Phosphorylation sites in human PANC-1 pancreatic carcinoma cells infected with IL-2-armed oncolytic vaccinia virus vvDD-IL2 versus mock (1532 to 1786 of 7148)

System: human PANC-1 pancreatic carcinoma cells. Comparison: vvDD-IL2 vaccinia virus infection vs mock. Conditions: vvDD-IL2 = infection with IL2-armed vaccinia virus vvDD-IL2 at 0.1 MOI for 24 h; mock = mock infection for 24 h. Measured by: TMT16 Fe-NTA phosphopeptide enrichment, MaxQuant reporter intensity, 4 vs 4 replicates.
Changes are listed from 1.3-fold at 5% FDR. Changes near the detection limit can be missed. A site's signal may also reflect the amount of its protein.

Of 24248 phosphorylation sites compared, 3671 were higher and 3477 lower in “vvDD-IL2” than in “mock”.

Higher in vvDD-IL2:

| Gene | Residue | Accession | Description | Organism | Factor |
| --- | --- | --- | --- | --- | --- |
| EPS15 | S324 | P42566 | Epidermal growth factor receptor substrate 15 | Homo sapiens | 2.4× |
| SPATS2L | S452 | Q9NUQ6 | SPATS2-like protein | Homo sapiens | 2.4× |
| INF2 | S1126 | Q27J81 | Inverted formin-2 | Homo sapiens | 2.4× |
| OPG139 | T48 | Q76ZQ4 | Virion membrane protein OPG139 | Vaccinia virus | 2.4× |
| FUNDC2 | S151 | Q9BWH2 | FUN14 domain-containing protein 2 | Homo sapiens | 2.4× |
| MARCKSL1 | S48 | P49006 | MARCKS-related protein | Homo sapiens | 2.4× |
| EIF3G | S28 | O75821 | Eukaryotic translation initiation factor 3 subunit G | Homo sapiens | 2.4× |
| TAOK2 | S486 | Q9UL54 | Serine/threonine-protein kinase TAO2 | Homo sapiens | 2.4× |
| NR3C1 | S134 | P04150 | Glucocorticoid receptor | Homo sapiens | 2.4× |
| EPHA2 | Y575 | P29317 | Ephrin type-A receptor 2 | Homo sapiens | 2.4× |
| SRP72 | S610 | O76094 | Signal recognition particle subunit SRP72 | Homo sapiens | 2.4× |
| PSIP1 | S514 | O75475 | PC4 and SFRS1-interacting protein | Homo sapiens | 2.4× |
| OPG046 | S143 | P17374 | Deoxyuridine 5'-triphosphate nucleotidohydrolase | Vaccinia virus | 2.4× |
| DDX17 | S680 | Q92841 | Probable ATP-dependent RNA helicase DDX17 | Homo sapiens | 2.4× |
| G3BP2 | S274 | Q9UN86 | Ras GTPase-activating protein-binding protein 2 | Homo sapiens | 2.4× |
| PITPNM2 | S1277 | Q9BZ72 | Membrane-associated phosphatidylinositol transfer protein 2 | Homo sapiens | 2.4× |
| PPIL2 | S519 | Q13356 | RING-type E3 ubiquitin-protein ligase PPIL2 | Homo sapiens | 2.4× |
| STMN1 | S3 and/or S4 | P16949 | Stathmin | Homo sapiens | 2.4× |
| YTHDF1 | S341 | Q9BYJ9 | YTH domain-containing family protein 1 | Homo sapiens | 2.4× |
| THYN1 | S28 | Q9P016 | Thymocyte nuclear protein 1 | Homo sapiens | 2.4× |
| KRT19 | S395 | P08727 | Keratin, type I cytoskeletal 19 | Homo sapiens | 2.4× |
| NHSL3 | S1030 | Q9P206 | NHS-like protein 3 | Homo sapiens | 2.4× |
| DNAJC8 | S35 | O75937 | DnaJ homolog subfamily C member 8 | Homo sapiens | 2.4× |
| LARP4 | S677 | Q71RC2 | La-related protein 4 | Homo sapiens | 2.4× |
| VIM | T94 | P08670 | Vimentin | Homo sapiens | 2.4× |
| PDAP1 | S19 | Q13442 | 28 kDa heat- and acid-stable phosphoprotein | Homo sapiens | 2.4× |
| PHF14 | S835 | O94880 | PHD finger protein 14 | Homo sapiens | 2.4× |
| PLEC | T4608 | Q15149 | Plectin | Homo sapiens | 2.4× |
| SLC4A2 | S299 | P04920 | Anion exchange protein 2 | Homo sapiens | 2.4× |
| LEMD2 | S113 | Q8NC56 | LEM domain-containing protein 2 | Homo sapiens | 2.4× |
| COPB2 | T869 | P35606 | Coatomer subunit beta' | Homo sapiens | 2.4× |
| SEPTIN9 | S6 | Q9UHD8 | Septin-9 | Homo sapiens | 2.4× |
| SF3A3 | S295 | Q12874 | Splicing factor 3A subunit 3 | Homo sapiens | 2.4× |
| HNRNPA2B1 | S344 | P22626 | Heterogeneous nuclear ribonucleoproteins A2/B1 | Homo sapiens | 2.4× |
| REPS1 | S690 | Q96D71 | RalBP1-associated Eps domain-containing protein 1 | Homo sapiens | 2.4× |
| OPG130 | S43 | P29191 | 39kDa core protein OPG130 | Vaccinia virus | 2.4× |
| ZBTB32 | T189 and/or S191 | Q9Y2Y4 | Zinc finger and BTB domain-containing protein 32 | Homo sapiens | 2.4× |
| EFHD1 | S3 | Q9BUP0 | EF-hand domain-containing protein D1 | Homo sapiens | 2.4× |
| TCEA3 | S130 | O75764 | Transcription elongation factor A protein 3 | Homo sapiens | 2.4× |
| IKBIP | S24 | Q70UQ0 | Inhibitor of nuclear factor kappa-B kinase-interacting protein | Homo sapiens | 2.4× |
| DIDO1 | S2215 | Q9BTC0 | Death-inducer obliterator 1 | Homo sapiens | 2.4× |
| BASP1 | S219 | P80723 | Brain acid soluble protein 1 | Homo sapiens | 2.4× |
| OPG079 | S19 | P12923 | Protein OPG079 | Vaccinia virus | 2.4× |
| ABCD1 | S453 | P33897 | ATP-binding cassette sub-family D member 1 | Homo sapiens | 2.4× |
| OPG138 | S76 | Q80HV7 | 25 kDa core protein OPG138 | Vaccinia virus | 2.4× |
| OPG110 | T181 | P07242 | Late transcription elongation factor OPG110 | Vaccinia virus | 2.4× |
| SAFB | S614 | Q15424 | Scaffold attachment factor B1 | Homo sapiens | 2.4× |
| KRT8 | S104 | P05787 | Keratin, type II cytoskeletal 8 | Homo sapiens | 2.4× |
| DNAJB1 | S149 | P25685 | DnaJ homolog subfamily B member 1 | Homo sapiens | 2.4× |
| SF3A2 | S13 | Q15428 | Splicing factor 3A subunit 2 | Homo sapiens | 2.4× |
| TMEM41B | S35 | Q5BJD5 | Transmembrane protein 41B | Homo sapiens | 2.4× |
| SNRNP70 | S277 | P08621 | U1 small nuclear ribonucleoprotein 70 kDa | Homo sapiens | 2.4× |
| MIA3 | S1539 | Q5JRA6 | Transport and Golgi organization protein 1 homolog | Homo sapiens | 2.4× |
| EIF4G3 | S1080 | O43432 | Eukaryotic translation initiation factor 4 gamma 3 | Homo sapiens | 2.4× |
| MTDH | S339 | Q86UE4 | Protein LYRIC | Homo sapiens | 2.3× |
| NBN | S518 | O60934 | Nibrin | Homo sapiens | 2.3× |
| VIM | S7 | P08670 | Vimentin | Homo sapiens | 2.3× |
| TCF12 | T560 | Q99081 | Transcription factor 12 | Homo sapiens | 2.3× |
| HSPB1 | S78 | P04792 | Heat shock protein beta-1 | Homo sapiens | 2.3× |
| MAP4 | S230 | P27816 | Microtubule-associated protein | Homo sapiens | 2.3× |
| RBMXL1 | S184 | Q96E39 | RNA binding motif protein, X-linked-like-1 | Homo sapiens | 2.3× |
| SPRY3 | S277 | O43610 | Protein sprouty homolog 3 | Homo sapiens | 2.3× |
| CAPRIN1 | S8 | Q14444 | Caprin-1 | Homo sapiens | 2.3× |
| HDLBP | S840 | Q00341 | Vigilin | Homo sapiens | 2.3× |
| PRRC2B | S143 | Q5JSZ5 | Protein PRRC2B | Homo sapiens | 2.3× |
| OPG108 | S19 | P07240 | Envelope protein OPG108 | Vaccinia virus | 2.3× |
| WBP11 | S600 | Q9Y2W2 | WW domain-binding protein 11 | Homo sapiens | 2.3× |
| NCL | S482 | P19338 | Nucleolin | Homo sapiens | 2.3× |
| HMGN4 | T86 | O00479 | High mobility group nucleosome-binding domain-containing protein 4 | Homo sapiens | 2.3× |
| OPG062 | T81 | P07396 | Phosphoprotein OPG062 | Vaccinia virus | 2.3× |
| NFAT5 | S248 | O94916 | Nuclear factor of activated T-cells 5 | Homo sapiens | 2.3× |
| PRRC2A | S192 | P48634 | Protein PRRC2A | Homo sapiens | 2.3× |
| OPG137 | T139 | Q80HV8 | Protein OPG137 | Vaccinia virus | 2.3× |
| FXR1 | S585 | P51114 | RNA-binding protein FXR1 | Homo sapiens | 2.3× |
| MTDH | S311 | Q86UE4 | Protein LYRIC | Homo sapiens | 2.3× |
| POM121C | S469 | A8CG34 | Nuclear envelope pore membrane protein POM 121C | Homo sapiens | 2.3× |
| KDM2B | S795 | Q8NHM5 | Lysine-specific demethylase 2B | Homo sapiens | 2.3× |
| NUDT15 | S79 and/or S83 | Q9NV35 | Nucleotide triphosphate diphosphatase NUDT15 | Homo sapiens | 2.3× |
| TRIM33 | S1119 | Q9UPN9 | E3 ubiquitin-protein ligase TRIM33 | Homo sapiens | 2.3× |
| COIL | S487 | P38432 | Coilin | Homo sapiens | 2.3× |
| OPG099 | S142 | P07612 | Entry-fusion complex associated protein OPG095 | Vaccinia virus | 2.3× |
| ADRM1 | S15 | Q16186 | Proteasomal ubiquitin receptor ADRM1 | Homo sapiens | 2.3× |
| RIF1 | S1157 | Q5UIP0 | Telomere-associated protein RIF1 | Homo sapiens | 2.3× |
| ADRM1 | S211 | Q16186 | Proteasomal ubiquitin receptor ADRM1 | Homo sapiens | 2.3× |
| TSPYL5 | S416 | Q86VY4 | Testis-specific Y-encoded-like protein 5 | Homo sapiens | 2.3× |
| TRA2A | Y68 | Q13595 | Transformer-2 protein homolog alpha | Homo sapiens | 2.3× |
| OPG138 | T19 | Q80HV7 | 25 kDa core protein OPG138 | Vaccinia virus | 2.3× |
| TRIM21 | S80 | P19474 | E3 ubiquitin-protein ligase TRIM21 | Homo sapiens | 2.3× |
| SYNM | S913 | O15061 | Synemin | Homo sapiens | 2.3× |
| EIF3G | S223 | O75821 | Eukaryotic translation initiation factor 3 subunit G | Homo sapiens | 2.3× |
| RPS2 | T292 | P15880 | Small ribosomal subunit protein uS5 | Homo sapiens | 2.3× |
| SNRNP70 | S281 | P08621 | U1 small nuclear ribonucleoprotein 70 kDa | Homo sapiens | 2.3× |
| SERBP1 | T270 | Q8NC51 | SERPINE1 mRNA-binding protein 1 | Homo sapiens | 2.3× |
| SMARCA2 | S591 | P51531 | SWI/SNF-related matrix-associated actin-dependent regulator of chromatin subfamily A member 2 | Homo sapiens | 2.3× |
| ZNF106 | S413 | Q9H2Y7 | Zinc finger protein 106 | Homo sapiens | 2.3× |
| AHNAK2 | S4962 | Q8IVF2 | Protein AHNAK2 | Homo sapiens | 2.3× |
| PHRF1 | S1168 | Q9P1Y6 | PHD and RING finger domain-containing protein 1 | Homo sapiens | 2.3× |
| DCUN1D3 | S25 | Q8IWE4 | DCN1-like protein 3 | Homo sapiens | 2.3× |
| RRBP1 | S604 | Q9P2E9 | Ribosome-binding protein 1 | Homo sapiens | 2.3× |
| OPG130 | S8 | P29191 | 39kDa core protein OPG130 | Vaccinia virus | 2.3× |
| OPG057 | S292 | P04021 | Envelope phospholipase OPG057 | Vaccinia virus | 2.3× |
| SLK | T527 | Q9H2G2 | STE20-like serine/threonine-protein kinase | Homo sapiens | 2.3× |
| POLR1A | S1489 | O95602 | DNA-directed RNA polymerase I subunit RPA1 | Homo sapiens | 2.3× |
| BSDC1 | S232 | Q9NW68 | BSD domain-containing protein 1 | Homo sapiens | 2.3× |
| HNRNPR | S118 | O43390 | Heterogeneous nuclear ribonucleoprotein R | Homo sapiens | 2.3× |
| RRBP1 | T564 | Q9P2E9 | Ribosome-binding protein 1 | Homo sapiens | 2.3× |
| KDM3B | S798 | Q7LBC6 | Lysine-specific demethylase 3B | Homo sapiens | 2.3× |
| MAP1B | S1522 | P46821 | Microtubule-associated protein 1B | Homo sapiens | 2.3× |
| SFSWAP | S610 | Q12872 | Splicing factor, suppressor of white-apricot homolog | Homo sapiens | 2.3× |
| ZNF22 | S49 | P17026 | Zinc finger protein 22 | Homo sapiens | 2.3× |
| EPB41L2 | S151 | O43491 | Band 4.1-like protein 2 | Homo sapiens | 2.3× |
| RBMX | S316 | P38159 | RNA-binding motif protein, X chromosome | Homo sapiens | 2.3× |
| FARP1 | S340 | Q9Y4F1 | FERM, ARHGEF and pleckstrin domain-containing protein 1 | Homo sapiens | 2.3× |
| MVP | S445 | Q14764 | Major vault protein | Homo sapiens | 2.3× |
| PRRC2A | S1407 | P48634 | Protein PRRC2A | Homo sapiens | 2.3× |
| EIF3E | S442 | P60228 | Eukaryotic translation initiation factor 3 subunit E | Homo sapiens | 2.3× |
| TOP2B | S1476 | Q02880 | DNA topoisomerase 2-beta | Homo sapiens | 2.3× |
| TMC7 | S58 | Q7Z402 | Transmembrane channel-like protein | Homo sapiens | 2.3× |
| EIF3G | S228 | O75821 | Eukaryotic translation initiation factor 3 subunit G | Homo sapiens | 2.3× |
| NES | S702 | P48681 | Nestin | Homo sapiens | 2.3× |
| SRRM2 | S625 and/or T627 and/or S629 | Q9UQ35 | Serine/arginine repetitive matrix protein 2 | Homo sapiens | 2.3× |
| SRRM2 | S1258 | Q9UQ35 | Serine/arginine repetitive matrix protein 2 | Homo sapiens | 2.3× |
| VIM | T436 | P08670 | Vimentin | Homo sapiens | 2.3× |
| TCOF1 | S1410 | Q13428 | Treacle protein | Homo sapiens | 2.3× |
| RPS2 | T293 | P15880 | Small ribosomal subunit protein uS5 | Homo sapiens | 2.3× |
| OPG109 | S152 | P68438 | RNA polymerase-associated transcription-specificity factor RAP94 | Vaccinia virus | 2.3× |
| EEF1D | S37 | P29692 | Elongation factor 1-delta | Homo sapiens | 2.3× |

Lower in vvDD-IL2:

| Gene | Site | Accession | Description | Factor |
| --- | --- | --- | --- | --- |
| ARHGAP29 | S98 | Q52LW3 | Rho GTPase-activating protein 29 | 1.8× |
| SVIL | T677 | O95425 | Supervillin | 1.8× |
| PRR11 | T287 | Q96HE9 | Proline-rich protein 11 | 1.8× |
| ARHGEF12 | S309 | Q9NZN5 | Rho guanine nucleotide exchange factor 12 | 1.8× |
| KIF21A | T581 | Q7Z4S6 | Kinesin-like protein KIF21A | 1.8× |
| MRC2 | S1456 | Q9UBG0 | C-type mannose receptor 2 | 1.8× |
| TPX2 | T338 | Q9ULW0 | Targeting protein for Xklp2 | 1.8× |
| MGA | S1328 | Q8IWI9 | MAX gene-associated protein | 1.8× |
| RRBP1 | T235 | Q9P2E9 | Ribosome-binding protein 1 | 1.8× |
| PPP1R13L | S84 | Q8WUF5 | RelA-associated inhibitor | 1.8× |
| AHNAK | S4993 | Q09666 | Neuroblast differentiation-associated protein AHNAK | 1.8× |
| REEP4 | S152 | Q9H6H4 | Receptor expression-enhancing protein 4 | 1.8× |
| MKI67 | T2325 | P46013 | Proliferation marker protein Ki-67 | 1.8× |
| TTC14 | S454 | Q96N46 | Tetratricopeptide repeat protein 14 | 1.8× |
| MYBL2 | S452 | P10244 | Myb-related protein B | 1.8× |
| BICD2 | T821 | Q8TD16 | Protein bicaudal D homolog 2 | 1.8× |
| HNRNPK | S216 | P61978 | Heterogeneous nuclear ribonucleoprotein K | 1.8× |
| RNF10 | S41 | Q8N5U6 | E3 ubiquitin-protein ligase RNF10 | 1.8× |
| CENPC | S515 | Q03188 | Centromere protein C | 1.8× |
| MKI67 | T1111 | P46013 | Proliferation marker protein Ki-67 | 1.8× |
| TNRC18 | S2033 | O15417 | Trinucleotide repeat-containing gene 18 protein | 1.8× |
| NIFK | T223 | Q9BYG3 | MKI67 FHA domain-interacting nucleolar phosphoprotein | 1.8× |
| CLSPN | S1289 | Q9HAW4 | Claspin | 1.8× |
| RAB34 | S78 | A0A1C7CYW6 | Ras-related protein Rab-34, isoform NARR | 1.8× |
| PKP2 | S251 | Q99959 | Plakophilin-2 | 1.8× |
| FHIP1B | S859 | Q8N612 | FHF complex subunit HOOK-interacting protein 1B | 1.8× |
| LAMTOR1 | S97 | Q6IAA8 | Ragulator complex protein LAMTOR1 | 1.8× |
| RSL1D1 | S392 | O76021 | Ribosomal L1 domain-containing protein 1 | 1.8× |
| KANK1 | T882 | Q14678 | KN motif and ankyrin repeat domain-containing protein 1 | 1.8× |
| C2CD3 | S466 | Q4AC94 | C2 domain-containing protein 3 | 1.8× |
| MKI67 | T1869 | P46013 | Proliferation marker protein Ki-67 | 1.8× |
| CAP1 | T307 | Q01518 | Adenylyl cyclase-associated protein 1 | 1.8× |
| TMEM9B | S189 | Q9NQ34 | Transmembrane protein 9B | 1.8× |
| CEBPZ | T156 | Q03701 | CCAAT/enhancer-binding protein zeta | 1.8× |
| NOLC1 | S508 | Q14978 | Nucleolar and coiled-body phosphoprotein 1 | 1.8× |
| NCOA2 | S210 | Q15596 | Nuclear receptor coactivator 2 | 1.8× |
| CDC5L | T430 | Q99459 | Cell division cycle 5-like protein | 1.8× |
| SVIL | S920 | O95425 | Supervillin | 1.8× |
| HDAC4 | S467 | P56524 | Histone deacetylase 4 | 1.8× |
| AHNAK | S5310 | Q09666 | Neuroblast differentiation-associated protein AHNAK | 1.8× |
| ABL1 | S683 | P00519 | Tyrosine-protein kinase ABL1 | 1.8× |
| SCRIB | S764 | A0A0G2JPP5 | Protein scribble homolog | 1.8× |
| SLF2 | S176 | Q8IX21 | SMC5-SMC6 complex localization factor protein 2 | 1.8× |
| SLX4 | S1087 | Q8IY92 | Structure-specific endonuclease subunit SLX4 | 1.8× |
| COIL | T456 | P38432 | Coilin | 1.8× |
| HJURP | S347 | Q8NCD3 | Holliday junction recognition protein | 1.8× |
| RNF19A | S599 | Q9NV58 | E3 ubiquitin-protein ligase RNF19A | 1.8× |
| ZC3HC1 | T28 | Q86WB0 | Nuclear-interacting partner of ALK | 1.8× |
| SOX13 | S310 | Q9UN79 | Transcription factor SOX-13 | 1.8× |
| CUL9 | S2436 | Q8IWT3 | Cullin-9 | 1.8× |
| PAK4 | S474 | O96013 | Serine/threonine-protein kinase PAK 4 | 1.8× |
| MRPL19 | S77 | P49406 | Large ribosomal subunit protein bL19m | 1.8× |
| BARD1 | S330 | Q99728 | BRCA1-associated RING domain protein 1 | 1.8× |
| MAP7D1 | S410 | Q3KQU3 | MAP7 domain-containing protein 1 | 1.8× |
| TOB1 | T204 | P50616 | Protein Tob1 | 1.8× |
| MEA1 | S181 | Q16626 | Male-enhanced antigen 1 | 1.8× |
| PLAGL1 | S311 | Q9UM63 | Zinc finger protein PLAGL1 | 1.8× |
| ZC3H18 | S118 | Q86VM9 | Zinc finger CCCH domain-containing protein 18 | 1.8× |
| NUMA1 | S1862 | Q14980 | Nuclear mitotic apparatus protein 1 | 1.8× |
| ARID2 | T1726 | Q68CP9 | AT-rich interactive domain-containing protein 2 | 1.8× |
| CENPF | S1674 | P49454 | Centromere protein F | 1.8× |
| KRTCAP2 | T124 | Q8N6L1 | Dolichyl-diphosphooligosaccharide--protein glycosyltransferase subunit KCP2 | 1.8× |
| ATAD2 | S327 | Q6PL18 | ATPase family AAA domain-containing protein 2 | 1.8× |
| OTUD7B | S474 | Q6GQQ9 | OTU domain-containing protein 7B | 1.8× |
| AHNAK2 | S2327 | Q8IVF2 | Protein AHNAK2 | 1.8× |
| IRF2BP1 | S186 | Q8IU81 | Interferon regulatory factor 2-binding protein 1 | 1.8× |
| CTR9 | S1102 | Q6PD62 | RNA polymerase-associated protein CTR9 homolog | 1.8× |
| OSBP | S238 | P22059 | Oxysterol-binding protein 1 | 1.8× |
| TRIP10 | S482 | Q15642 | Cdc42-interacting protein 4 | 1.8× |
| HOMER3 | S256 | Q9NSC5 | Homer protein homolog 3 | 1.8× |
| NUP98 | T553 | P52948 | Nuclear pore complex protein Nup98-Nup96 | 1.8× |
| RAPGEF1 | S360 | Q13905 | Rap guanine nucleotide exchange factor 1 | 1.8× |
| ENAH | T464 | Q8N8S7 | Protein enabled homolog | 1.8× |
| PER2 | S977 | O15055 | Period circadian protein homolog 2 | 1.8× |
| ASPM | S1103 | Q8IZT6 | Abnormal spindle-like microcephaly-associated protein | 1.8× |
| RACGAP1 | S628 | Q9H0H5 | Rac GTPase-activating protein 1 | 1.8× |
| MKI67 | T1176 | P46013 | Proliferation marker protein Ki-67 | 1.8× |
| MPHOSPH9 | S937 | Q99550 | M-phase phosphoprotein 9 | 1.8× |
| LIG1 | T233 | P18858 | DNA ligase 1 | 1.8× |
| PRRC2C | T2682 | Q9Y520 | Protein PRRC2C | 1.8× |
| DBNL | S269 | Q9UJU6 | Drebrin-like protein | 1.8× |
| KIF4A | S1126 | O95239 | Chromosome-associated kinesin KIF4A | 1.8× |
| CD44 | S706 | P16070 | CD44 antigen | 1.8× |
| HNRNPA1 | S199 | P09651 | Heterogeneous nuclear ribonucleoprotein A1 | 1.8× |
| HSF1 | T369 | Q00613 | Heat shock factor protein 1 | 1.8× |
| MACO1 | S305 | Q8N5G2 | Macoilin | 1.8× |
| PRC1 | T481 | O43663 | Protein regulator of cytokinesis 1 | 1.8× |
| NCL | T121 | P19338 | Nucleolin | 1.8× |
| ICAM1 | T521 | P05362 | Intercellular adhesion molecule 1 | 1.8× |
| MYC | S176 | P01106 | Myc proto-oncogene protein | 1.8× |
| CLASP1 | S1196 | Q7Z460 | CLIP-associating protein 1 | 1.8× |
| SPRTN | S268 | Q9H040 | DNA-dependent metalloprotease SPRTN | 1.8× |
| NDC1 | S436 | Q9BTX1 | Nucleoporin NDC1 | 1.8× |
| CDCA2 | S977 | Q69YH5 | Cell division cycle-associated protein 2 | 1.8× |
| MKI67 | T2231 | P46013 | Proliferation marker protein Ki-67 | 1.8× |
| ELK3 | S396 | P41970 | ETS domain-containing protein Elk-3 | 1.8× |
| MPLKIP | S40 | Q8TAP9 | M-phase-specific PLK1-interacting protein | 1.8× |
| IRF2BP2 | S240 | Q7Z5L9 | Interferon regulatory factor 2-binding protein 2 | 1.8× |
| NPM1 | S254 | P06748 | Nucleophosmin | 1.8× |
| DNMT1 | S152 | P26358 | DNA (cytosine-5)-methyltransferase 1 | 1.8× |
| KIAA0753 | S287 | Q2KHM9 | Protein moonraker | 1.8× |
| CARMIL1 | S122 | Q5VZK9 | F-actin-uncapping protein LRRC16A | 1.8× |
| PLEKHA5 | S410 | Q9HAU0 | Pleckstrin homology domain-containing family A member 5 | 1.8× |
| BCL9 | S278 | O00512 | B-cell CLL/lymphoma 9 protein | 1.8× |
| STIL | S1011 | Q15468 | SCL-interrupting locus protein | 1.8× |
| PNISR | S724 | Q8TF01 | Arginine/serine-rich protein PNISR | 1.8× |
| DENND5A | S1096 | Q6IQ26 | DENN domain-containing protein 5A | 1.8× |
| MAST2 | S1381 | Q6P0Q8 | Microtubule-associated serine/threonine-protein kinase 2 | 1.8× |
| FNBP1 | S299 | Q96RU3 | Formin-binding protein 1 | 1.8× |
| TAX1BP1 | S225 | Q86VP1 | Tax1-binding protein 1 | 1.8× |
| CENPF | S2998 | P49454 | Centromere protein F | 1.8× |
| MYBBP1A | S1308 | Q9BQG0 | Myb-binding protein 1A | 1.8× |
| NCL | T69 | P19338 | Nucleolin | 1.8× |
| STMN3 | S50 | Q9NZ72 | Stathmin-3 | 1.8× |
| MRTFB | S409 | Q9ULH7 | Myocardin-related transcription factor B | 1.8× |
| PARP4 | T333 | Q9UKK3 | Protein mono-ADP-ribosyltransferase PARP4 | 1.8× |
| ANLN | S642 | Q9NQW6 | Anillin | 1.8× |
| SIPA1L1 | S1508 | O43166 | Signal-induced proliferation-associated 1-like protein 1 | 1.8× |
| ARHGEF6 | S684 | Q15052 | Rho guanine nucleotide exchange factor 6 | 1.8× |
| ZFAND3 | S124 | Q9H8U3 | AN1-type zinc finger protein 3 | 1.8× |
| GCLC | S70 | P48506 | Glutamate--cysteine ligase catalytic subunit | 1.8× |
| RPTOR | S722 | Q8N122 | Regulatory-associated protein of mTOR | 1.8× |
| USF2 | T230 | Q15853 | Upstream stimulatory factor 2 | 1.8× |
| MYO1C | S736 | O00159 | Unconventional myosin-Ic | 1.8× |
| FLNA | T2336 | P21333 | Filamin-A | 1.8× |
| RBM25 | S683 | P49756 | RNA-binding protein 25 | 1.8× |
| WIZ | T1337 | O95785 | Protein Wiz | 1.8× |
| CENPF | S3023 | P49454 | Centromere protein F | 1.8× |